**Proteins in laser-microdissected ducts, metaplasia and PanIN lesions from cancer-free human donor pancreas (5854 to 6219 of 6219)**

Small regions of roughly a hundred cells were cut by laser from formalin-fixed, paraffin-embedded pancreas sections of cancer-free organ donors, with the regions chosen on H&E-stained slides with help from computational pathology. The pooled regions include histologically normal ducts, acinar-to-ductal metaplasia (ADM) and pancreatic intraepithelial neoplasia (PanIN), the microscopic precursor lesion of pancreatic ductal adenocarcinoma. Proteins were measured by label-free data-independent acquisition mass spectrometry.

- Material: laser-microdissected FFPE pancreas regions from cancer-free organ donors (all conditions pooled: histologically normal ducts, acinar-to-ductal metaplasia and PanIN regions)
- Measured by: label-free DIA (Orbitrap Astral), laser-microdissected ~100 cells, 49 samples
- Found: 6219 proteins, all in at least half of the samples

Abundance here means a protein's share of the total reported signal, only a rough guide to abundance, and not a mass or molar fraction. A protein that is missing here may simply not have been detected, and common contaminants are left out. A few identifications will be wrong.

rank,symbol,name,share (ppm)
5854,CBLB,E3 ubiquitin-protein ligase CBL-B,7.4
5855,UBP1,Upstream-binding protein 1,7.4
5856,LPIN3,Phosphatidate phosphatase LPIN3,7.3
5857,MYO1F,Unconventional myosin-If,7.3
5858,EMC10,ER membrane protein complex subunit 10,7.3
5859,E2F4,Transcription factor E2F4,7.3
5860,CPA4,Carboxypeptidase A4,7.3
5861,AP3M2,AP-3 complex subunit mu-2,7.3
5862,AVEN,Cell death regulator Aven,7.3
5863,CSNK1G2,Casein kinase I isoform gamma-2,7.3
5864,NAA35,"N-alpha-acetyltransferase 35, NatC auxiliary subunit",7.3
5865,METTL15,12S rRNA N(4)-cytidine methyltransferase METTL15,7.3
5866,EXOG,"Nuclease EXOG, mitochondrial",7.3
5867,SNRNP35,U11/U12 small nuclear ribonucleoprotein 35 kDa protein,7.2
5868,NMRK1,Nicotinamide riboside kinase 1,7.2
5869,FOXK2,Forkhead box protein K2,7.2
5870,ILK,Scaffold protein ILK,7.2
5871,GAS2,Growth arrest-specific protein 2,7.1
5872,TBC1D10A,TBC1 domain family member 10A,7.1
5873,ZCRB1,Zinc finger CCHC-type and RNA-binding motif-containing protein 1,7.1
5874,TSC22D3,TSC22 domain family protein 3,7.1
5875,CYGB,Cytoglobin,7.1
5876,PLEKHA2,Pleckstrin homology domain-containing family A member 2,7.1
5877,BRD8,Bromodomain-containing protein 8,7.1
5878,KAT5,Histone acetyltransferase KAT5,7.1
5879,KCNH2,Voltage-gated inwardly rectifying potassium channel KCNH2,7
5880,KIN,DNA/RNA-binding protein KIN17,7
5881,CCDC71,Coiled-coil domain-containing protein 71,7
5882,ATP9B,Probable phospholipid-transporting ATPase IIB,7
5883,KDM4A,Lysine-specific demethylase 4A,7
5884,BCL7A,B-cell CLL/lymphoma 7 protein family member A,7
5885,HEXD,Hexosaminidase D,7
5886,NECTIN3,Nectin-3,7
5887,UBIAD1,UbiA prenyltransferase domain-containing protein 1,7
5888,GRN,Progranulin,7
5889,KPNA2,Importin subunit alpha-1,7
5890,APBB1,Amyloid beta precursor protein binding family B member 1,7
5891,DHRSX,Polyprenol dehydrogenase,7
5892,PTK6,Protein-tyrosine kinase 6,7
5893,NAALADL2,Inactive N-acetylated-alpha-linked acidic dipeptidase-like protein 2,6.9
5894,CXorf38,Uncharacterized protein CXorf38,6.9
5895,SH3BP1,SH3 domain-binding protein 1,6.9
5896,PLBD2,Putative phospholipase B-like 2,6.9
5897,KBTBD4,Kelch repeat and BTB domain-containing protein 4,6.9
5898,PYGL,"Glycogen phosphorylase, liver form",6.9
5899,RNASEL,2-5A-dependent ribonuclease,6.9
5900,ARHGEF10,Rho guanine nucleotide exchange factor 10,6.9
5901,ZNF292,Zinc finger protein 292,6.9
5902,NUP42,Nucleoporin NUP42,6.8
5903,EED,Polycomb protein EED,6.8
5904,GMFG,Glia maturation factor gamma,6.8
5905,USP6NL,USP6 N-terminal-like protein,6.8
5906,RAD9A,Cell cycle checkpoint control protein RAD9A,6.8
5907,HOGA1,"4-hydroxy-2-oxoglutarate aldolase, mitochondrial",6.8
5908,SAAL1,Protein SAAL1,6.8
5909,IGKV1-5,Immunoglobulin kappa variable 1-5,6.8
5910,KBTBD7,Kelch repeat and BTB domain-containing protein 7,6.8
5911,SCARF2,Scavenger receptor class F member 2,6.8
5912,ZNHIT2,Zinc finger HIT domain-containing protein 2,6.8
5913,INO80C,INO80 complex subunit C,6.8
5914,ATRN,Attractin,6.8
5915,DENND11,DENN domain-containing protein 11,6.8
5916,SYF2,Pre-mRNA-splicing factor SYF2,6.8
5917,EYA3,Protein phosphatase EYA3,6.8
5918,GTPBP2,GTP-binding protein 2,6.8
5919,IVNS1ABP,Influenza virus NS1A-binding protein,6.8
5920,KMT2B,Histone-lysine N-methyltransferase 2B,6.7
5921,RNF13,E3 ubiquitin-protein ligase RNF13,6.7
5922,NTAN1,Protein N-terminal asparagine amidohydrolase,6.7
5923,ALDH1L1,Cytosolic 10-formyltetrahydrofolate dehydrogenase,6.7
5924,STK10,Serine/threonine-protein kinase 10,6.7
5925,ABI2,Abl interactor 2,6.7
5926,PLCG1,"1-phosphatidylinositol 4,5-bisphosphate phosphodiesterase gamma-1",6.7
5927,PIBF1,Progesterone-induced-blocking factor 1,6.7
5928,SLC25A19,Mitochondrial thiamine pyrophosphate carrier,6.6
5929,PRTN3,Myeloblastin,6.6
5930,FBLN7,Fibulin-7,6.6
5931,PTPN18,Tyrosine-protein phosphatase non-receptor type 18,6.6
5932,ZBTB8OS,Protein archease,6.6
5933,ZSWIM8,Zinc finger SWIM domain-containing protein 8,6.6
5934,ABCD1,ATP-binding cassette sub-family D member 1,6.6
5935,TMEM131,Transmembrane protein 131,6.6
5936,CCPG1,Cell cycle progression protein 1,6.6
5937,SUPT7L,STAGA complex 65 subunit gamma,6.6
5938,FBXL4,F-box/LRR-repeat protein 4,6.6
5939,ATF7IP,Activating transcription factor 7-interacting protein 1,6.6
5940,ANKS3,Ankyrin repeat and SAM domain-containing protein 3,6.5
5941,LRCH3,DISP complex protein LRCH3,6.5
5942,ADCY6,Adenylate cyclase type 6,6.5
5943,TREX1,Three-prime repair exonuclease 1,6.5
5944,LIPE,Hormone-sensitive lipase,6.5
5945,CCDC149,Coiled-coil domain-containing protein 149,6.5
5946,RNPC3,RNA-binding region-containing protein 3,6.5
5947,RPS6KA5,Ribosomal protein S6 kinase alpha-5,6.5
5948,MAST4,Microtubule-associated serine/threonine-protein kinase 4,6.5
5949,CYP4F12,Cytochrome P450 4F12,6.5
5950,SCARB1,Scavenger receptor class B member 1,6.5
5951,ISCU,Iron-sulfur cluster assembly enzyme ISCU,6.4
5952,RELL1,RELT-like protein 1,6.4
5953,RPP14,Ribonuclease P protein subunit p14,6.4
5954,TAX1BP1,Tax1-binding protein 1,6.4
5955,CRY2,Cryptochrome-2,6.4
5956,PRDM10,PR domain zinc finger protein 10,6.4
5957,PPM1L,Protein phosphatase 1L,6.4
5958,PRPF40B,Pre-mRNA-processing factor 40 homolog B,6.4
5959,ANAPC4,Anaphase-promoting complex subunit 4,6.4
5960,TRIM5,Tripartite motif-containing protein 5,6.4
5961,KHDC4,KH homology domain-containing protein 4,6.4
5962,NR3C1,Glucocorticoid receptor,6.4
5963,BST2,Bone marrow stromal antigen 2,6.3
5964,MCM2,DNA replication licensing factor MCM2,6.3
5965,PLEK2,Pleckstrin-2,6.3
5966,AP5S1,AP-5 complex subunit sigma-1,6.3
5967,PPP1R13B,Apoptosis-stimulating of p53 protein 1,6.3
5968,DNAJC30,"DnaJ homolog subfamily C member 30, mitochondrial",6.3
5969,AGAP1,"Arf-GAP with GTPase, ANK repeat and PH domain-containing protein 1",6.3
5970,MTMR3,"Phosphatidylinositol-3,5-bisphosphate 3-phosphatase MTMR3",6.3
5971,TIMP2,Metalloproteinase inhibitor 2,6.3
5972,UBE2J1,Ubiquitin-conjugating enzyme E2 J1,6.3
5973,KANSL3,KAT8 regulatory NSL complex subunit 3,6.3
5974,NBEA,Neurobeachin,6.3
5975,BAIAP2L2,BAR/IMD domain-containing adapter protein 2-like 2,6.3
5976,MIF4GD,MIF4G domain-containing protein,6.3
5977,TRPV4,Transient receptor potential cation channel subfamily V member 4,6.2
5978,GIGYF1,GRB10-interacting GYF protein 1,6.2
5979,GSDME,Gasdermin-E,6.2
5980,IFIH1,Interferon-induced helicase C domain-containing protein 1,6.2
5981,FKRP,Ribitol 5-phosphate transferase FKRP,6.2
5982,MAPKAP1,Target of rapamycin complex 2 subunit MAPKAP1,6.2
5983,EFNA1,Ephrin-A1,6.2
5984,HACE1,E3 ubiquitin-protein ligase HACE1,6.2
5985,PIK3CA,"Phosphatidylinositol 4,5-bisphosphate 3-kinase catalytic subunit alpha isoform",6.2
5986,SIRT6,NAD-dependent protein deacylase sirtuin-6,6.1
5987,KBTBD2,Kelch repeat and BTB domain-containing protein 2,6.1
5988,UPF3A,Regulator of nonsense transcripts 3A,6.1
5989,TXNIP,Thioredoxin-interacting protein,6.1
5990,VGLL4,Transcription cofactor vestigial-like protein 4,6.1
5991,ACTR8,Actin-related protein 8,6
5992,INPP5F,Phosphatidylinositide phosphatase SAC2,6
5993,CAMKMT,Calmodulin-lysine N-methyltransferase,6
5994,HIKESHI,Protein Hikeshi,6
5995,TAF5L,TAF5-like RNA polymerase II p300/CBP-associated factor-associated factor 65 kDa subunit 5L,6
5996,CCDC126,Coiled-coil domain-containing protein 126,6
5997,HEMK2,Methyltransferase HEMK2,6
5998,TTC9C,Tetratricopeptide repeat protein 9C,6
5999,MFSD5,Molybdate-anion transporter,6
6000,MED1,Mediator of RNA polymerase II transcription subunit 1,6
6001,NUDT4B,Diphosphoinositol polyphosphate phosphohydrolase NUDT4B,6
6002,RBSN,Rabenosyn-5,6
6003,PIEZO1,Piezo-type mechanosensitive ion channel component 1,6
6004,SMPDL3B,Acid sphingomyelinase-like phosphodiesterase 3b,6
6005,CDK18,Cyclin-dependent kinase 18,5.9
6006,ESRRA,Steroid hormone receptor ERR1,5.9
6007,MTERF4,"Transcription termination factor 4, mitochondrial",5.9
6008,CLK2,Dual specificity protein kinase CLK2,5.9
6009,MAP3K2,Mitogen-activated protein kinase kinase kinase 2,5.9
6010,MAP4K3,Mitogen-activated protein kinase kinase kinase kinase 3,5.9
6011,TEFM,"Transcription elongation factor, mitochondrial",5.9
6012,SPG11,Spatacsin,5.9
6013,ABCC4,ATP-binding cassette sub-family C member 4,5.9
6014,TPPP,Tubulin polymerization-promoting protein,5.9
6015,GTF2E2,Transcription initiation factor IIE subunit beta,5.9
6016,SCAI,Protein SCAI,5.8
6017,ACTR5,Actin-related protein 5,5.8
6018,TRAPPC2/TRAPPC2B,Trafficking protein particle complex subunit 2,5.8
6019,RNF128,E3 ubiquitin-protein ligase RNF128,5.8
6020,CTDSPL2,CTD small phosphatase-like protein 2,5.8
6021,GGA2,ADP-ribosylation factor-binding protein GGA2,5.8
6022,TTC21B,Tetratricopeptide repeat protein 21B,5.7
6023,LYRM1,LYR motif-containing protein 1,5.7
6024,ZNG1B/ZNG1A,Zinc-regulated GTPase metalloprotein activator 1B,5.7
6025,HNF4G,Hepatocyte nuclear factor 4-gamma,5.7
6026,DAPK1,Death-associated protein kinase 1,5.7
6027,KIAA1191,Putative monooxygenase p33MONOX,5.7
6028,UVSSA,UV-stimulated scaffold protein A,5.7
6029,MAP1LC3B2/MAP1LC3B,Microtubule-associated protein 1 light chain 3 beta 2,5.7
6030,DXO,Decapping and exoribonuclease protein,5.7
6031,KAT2B,Histone acetyltransferase KAT2B,5.7
6032,SNX13,Sorting nexin-13,5.6
6033,FAM13A,Protein FAM13A,5.6
6034,MTSS1,Protein MTSS 1,5.6
6035,POMP,Proteasome maturation protein,5.6
6036,RILP,Rab-interacting lysosomal protein,5.6
6037,KMT2D,Histone-lysine N-methyltransferase 2D,5.6
6038,TGS1,Trimethylguanosine synthase,5.6
6039,TAPBPL,Tapasin-related protein,5.6
6040,WRN,Bifunctional 3'-5' exonuclease/ATP-dependent helicase WRN,5.5
6041,MFSD1,Lysosomal dipeptide transporter MFSD1,5.5
6042,BORCS8,BLOC-1-related complex subunit 8,5.5
6043,SMG6,Telomerase-binding protein EST1A,5.5
6044,RINL,Ras and Rab interactor-like protein,5.5
6045,SAMD4B,Protein Smaug homolog 2,5.5
6046,TRAPPC6A,Trafficking protein particle complex subunit 6A,5.5
6047,ETFRF1,Electron transfer flavoprotein regulatory factor 1,5.5
6048,BCL3,B-cell lymphoma 3 protein,5.5
6049,RPP25L,Ribonuclease P protein subunit p25-like protein,5.4
6050,RAB19,Ras-related protein Rab-19,5.4
6051,TELO2,Telomere length regulation protein TEL2 homolog,5.4
6052,SNX14,Sorting nexin-14,5.4
6053,IFT20,Intraflagellar transport protein 20 homolog,5.4
6054,UBN2,Ubinuclein-2,5.4
6055,CYB561,Transmembrane ascorbate-dependent reductase CYB561,5.4
6056,FBXO4,F-box only protein 4,5.3
6057,TXNDC15,Thioredoxin domain-containing protein 15,5.3
6058,TGFB1I1,Transforming growth factor beta-1-induced transcript 1 protein,5.3
6059,ARL6,ADP-ribosylation factor-like protein 6,5.3
6060,TSPYL5,Testis-specific Y-encoded-like protein 5,5.3
6061,C12orf57,Protein C10,5.3
6062,ELL,RNA polymerase II elongation factor ELL,5.3
6063,FBXW11,F-box/WD repeat-containing protein 11,5.3
6064,JAGN1,Protein jagunal homolog 1,5.2
6065,RAPGEF1,Rap guanine nucleotide exchange factor 1,5.2
6066,ITGA5,Integrin alpha-5,5.2
6067,IGFALS,Insulin-like growth factor-binding protein complex acid labile subunit,5.2
6068,MRPL32,Large ribosomal subunit protein bL32m,5.2
6069,C9orf72,Guanine nucleotide exchange factor C9orf72,5.2
6070,MAP2K7,Dual specificity mitogen-activated protein kinase kinase 7,5.2
6071,TTC9,Tetratricopeptide repeat protein 9A,5.2
6072,PITPNC1,Cytoplasmic phosphatidylinositol transfer protein 1,5.2
6073,NEK1,Serine/threonine-protein kinase Nek1,5.2
6074,TMEM126B,"Complex I assembly factor TMEM126B, mitochondrial",5.1
6075,KIAA0930,Uncharacterized protein KIAA0930,5.1
6076,WWP1,NEDD4-like E3 ubiquitin-protein ligase WWP1,5.1
6077,RANBP6,Ran-binding protein 6,5.1
6078,KDELR2,ER lumen protein-retaining receptor 2,5.1
6079,STK35,Serine/threonine-protein kinase 35,5.1
6080,USP36,Ubiquitin carboxyl-terminal hydrolase 36,5.1
6081,MICOS10,MICOS complex subunit MIC10,5.1
6082,USP16,Ubiquitin carboxyl-terminal hydrolase 16,5.1
6083,KATNA1,Katanin p60 ATPase-containing subunit A1,5.1
6084,TMEM94,Transmembrane protein 94,5.1
6085,REEP4,Receptor expression-enhancing protein 4,5
6086,ADAM15,Disintegrin and metalloproteinase domain-containing protein 15,5
6087,FECH,"Ferrochelatase, mitochondrial",5
6088,JMJD7,Bifunctional peptidase and (3S)-lysyl hydroxylase JMJD7,5
6089,SPHK2,Sphingosine kinase 2,5
6090,SAYSD1,SAYSvFN domain-containing protein 1,5
6091,TSPYL1,Testis-specific Y-encoded-like protein 1,4.9
6092,KDM1B,Lysine-specific histone demethylase 2,4.9
6093,DTWD2,tRNA-uridine aminocarboxypropyltransferase 2,4.9
6094,PRPF18,Pre-mRNA-splicing factor 18,4.9
6095,UCK1,Uridine-cytidine kinase 1,4.8
6096,MALSU1,Mitochondrial assembly of ribosomal large subunit protein 1,4.8
6097,PNPLA7,Patatin-like phospholipase domain-containing protein 7,4.8
6098,ABHD6,Monoacylglycerol lipase ABHD6,4.8
6099,NEIL1,Endonuclease 8-like 1,4.8
6100,PWWP2B,PWWP domain-containing protein 2B,4.8
6101,TFPT,TCF3 fusion partner,4.7
6102,CBX4,E3 SUMO-protein ligase CBX4,4.7
6103,ACE2,Angiotensin-converting enzyme 2,4.7
6104,TAOK2,Serine/threonine-protein kinase TAO2,4.7
6105,KLHL26,Kelch-like protein 26,4.7
6106,AGPAT4,1-acyl-sn-glycerol-3-phosphate acyltransferase delta,4.7
6107,PPP4R2,Serine/threonine-protein phosphatase 4 regulatory subunit 2,4.7
6108,KDF1,Keratinocyte differentiation factor 1,4.7
6109,SPRYD7,SPRY domain-containing protein 7,4.7
6110,TAOK1,Serine/threonine-protein kinase TAO1,4.7
6111,C2CD2L,Phospholipid transfer protein C2CD2L,4.7
6112,MBLAC2,Acyl-coenzyme A thioesterase MBLAC2,4.7
6113,ZMYND11,Zinc finger MYND domain-containing protein 11,4.7
6114,PHETA1,Sesquipedalian-1,4.6
6115,PRDM16,Histone-lysine N-methyltransferase PRDM16,4.6
6116,ZNF593,Zinc finger protein 593,4.6
6117,NFXL1,NF-X1-type zinc finger protein NFXL1,4.6
6118,BRD7,Bromodomain-containing protein 7,4.6
6119,FUT4,"Alpha-(1,3)-fucosyltransferase 4",4.6
6120,SERPIND1,Heparin cofactor 2,4.6
6121,PPP3CC,Serine/threonine-protein phosphatase 2B catalytic subunit gamma isoform,4.5
6122,IP6K1,Inositol hexakisphosphate kinase 1,4.5
6123,SRP19,Signal recognition particle 19 kDa protein,4.5
6124,BLTP1,Bridge-like lipid transfer protein family member 1,4.5
6125,BCAS3,BCAS3 microtubule associated cell migration factor,4.5
6126,CTU1,Cytoplasmic tRNA 2-thiolation protein 1,4.5
6127,FKBPL,FK506-binding protein-like,4.5
6128,SMCR8,Guanine nucleotide exchange protein SMCR8,4.5
6129,ZDHHC6,Palmitoyltransferase ZDHHC6,4.5
6130,MBD3,Methyl-CpG-binding domain protein 3,4.5
6131,AFF1,AF4/FMR2 family member 1,4.5
6132,DHX34,Probable ATP-dependent RNA helicase DHX34,4.4
6133,ABHD13,Protein ABHD13,4.4
6134,ZFYVE27,Protrudin,4.4
6135,LDB1,LIM domain-binding protein 1,4.4
6136,LMBRD2,G-protein coupled receptor-associated protein LMBRD2,4.4
6137,ARRB2,Beta-arrestin-2,4.4
6138,DNMBP,Dynamin-binding protein,4.4
6139,PATZ1,"POZ-, AT hook-, and zinc finger-containing protein 1",4.3
6140,SSU72,RNA polymerase II subunit A C-terminal domain phosphatase SSU72,4.3
6141,TPT1,Translationally-controlled tumor protein,4.3
6142,RNASEH2B,Ribonuclease H2 subunit B,4.2
6143,MFSD8,Major facilitator superfamily domain-containing protein 8,4.2
6144,CWC25,Pre-mRNA-splicing factor CWC25 homolog,4.2
6145,HDAC4,Histone deacetylase 4,4.2
6146,EMSY,BRCA2-interacting transcriptional repressor EMSY,4.2
6147,RECQL5,ATP-dependent DNA helicase Q5,4.2
6148,CCDC85C,Coiled-coil domain-containing protein 85C,4.2
6149,GNB1L,Guanine nucleotide-binding protein subunit beta-like protein 1,4.2
6150,UBE3B,Ubiquitin-protein ligase E3B,4.1
6151,NMNAT3,Nicotinamide/nicotinic acid mononucleotide adenylyltransferase 3,4.1
6152,C5orf22,UPF0489 protein C5orf22,4.1
6153,KLF13,Krueppel-like factor 13,4.1
6154,ERCC1,DNA excision repair protein ERCC-1,4.1
6155,TBPL1,TATA box-binding protein-like 1,4.1
6156,SP2,Transcription factor Sp2,4.1
6157,FHIP1B,FHF complex subunit HOOK-interacting protein 1B,4.1
6158,EEIG1,Early estrogen-induced gene 1 protein,4.1
6159,VPS13B,Intermembrane lipid transfer protein VPS13B,4
6160,CCNC,Cyclin-C,4
6161,LTV1,Protein LTV1 homolog,4
6162,PLPP6,Polyisoprenoid diphosphate/phosphate phosphohydrolase PLPP6,4
6163,NOXA1,NADPH oxidase activator 1,4
6164,FLCN,Folliculin,3.9
6165,ZNF280D,Zinc finger protein 280D,3.9
6166,LRRC8E,Volume-regulated anion channel subunit LRRC8E,3.9
6167,R3HCC1,R3H and coiled-coil domain-containing protein 1,3.9
6168,AP5B1,AP-5 complex subunit beta-1,3.9
6169,PARP16,Protein mono-ADP-ribosyltransferase PARP16,3.9
6170,UMAD1,UBAP1-MVB12-associated (UMA)-domain containing protein 1,3.9
6171,KIF16B,Kinesin-like protein KIF16B,3.8
6172,PTPRH,Receptor-type tyrosine-protein phosphatase H,3.8
6173,CYP2J2,Cytochrome P450 2J2,3.8
6174,HCFC2,Host cell factor 2,3.8
6175,LRRC14,Leucine-rich repeat-containing protein 14,3.8
6176,HGSNAT,Heparan-alpha-glucosaminide N-acetyltransferase,3.8
6177,CAMLG,Guided entry of tail-anchored proteins factor CAMLG,3.7
6178,EPB41L4A,Band 4.1-like protein 4A,3.7
6179,NVL,Nuclear valosin-containing protein-like,3.7
6180,SLC9B2,Sodium/hydrogen exchanger 9B2,3.7
6181,MIB1,E3 ubiquitin-protein ligase MIB1,3.7
6182,ZFAND6,AN1-type zinc finger protein 6,3.7
6183,CSNK1G1,Casein kinase I isoform gamma-1,3.7
6184,KSR1,Kinase suppressor of Ras 1,3.7
6185,IFT56,Intraflagellar transport protein 56,3.6
6186,OVOL2,Transcription factor Ovo-like 2,3.6
6187,CRPPA,D-ribitol-5-phosphate cytidylyltransferase,3.6
6188,KLHL22,Kelch-like protein 22,3.6
6189,CAB39L,Calcium-binding protein 39-like,3.6
6190,ZNF629,Zinc finger protein 629,3.6
6191,ZNF219,Zinc finger protein 219,3.6
6192,ZC3H7A,Zinc finger CCCH domain-containing protein 7A,3.5
6193,MON1A,Vacuolar fusion protein MON1 homolog A,3.5
6194,CCDC91,Coiled-coil domain-containing protein 91,3.5
6195,ARNT,Aryl hydrocarbon receptor nuclear translocator,3.5
6196,THEM4,Acyl-coenzyme A thioesterase THEM4,3.5
6197,TMEM68,DGAT1/2-independent enzyme synthesizing storage lipids,3.5
6198,SDHAF2,"Succinate dehydrogenase assembly factor 2, mitochondrial",3.5
6199,RRM1,Ribonucleoside-diphosphate reductase large subunit,3.4
6200,NOTCH3,Neurogenic locus notch homolog protein 3,3.4
6201,CNST,Consortin,3.3
6202,CDK19,Cyclin-dependent kinase 19,3.2
6203,TMEM59,Transmembrane protein 59,3.2
6204,POLE4,DNA polymerase epsilon subunit 4,3.1
6205,HELZ,Probable helicase with zinc finger domain,3.1
6206,TADA2B,Transcriptional adapter 2-beta,3.1
6207,ZNF524,Zinc finger protein 524,3
6208,DEPDC5,GATOR1 complex protein DEPDC5,3
6209,GPATCH11,G patch domain-containing protein 11,3
6210,PIK3IP1,Phosphoinositide-3-kinase-interacting protein 1,2.9
6211,FBXW9,F-box/WD repeat-containing protein 9,2.9
6212,PANK3,Pantothenate kinase 3,2.9
6213,SPATS2,Spermatogenesis-associated serine-rich protein 2,2.9
6214,LZTR1,Leucine-zipper-like transcriptional regulator 1,2.9
6215,CREBBP,CREB-binding protein,2.9
6216,FEZ2,Fasciculation and elongation protein zeta-2,2.7
6217,TASP1,Threonine aspartase 1,2.6
6218,FMO4,Dimethylaniline monooxygenase [N-oxide-forming] 4,2.5
6219,LIN9,Protein lin-9 homolog,2.3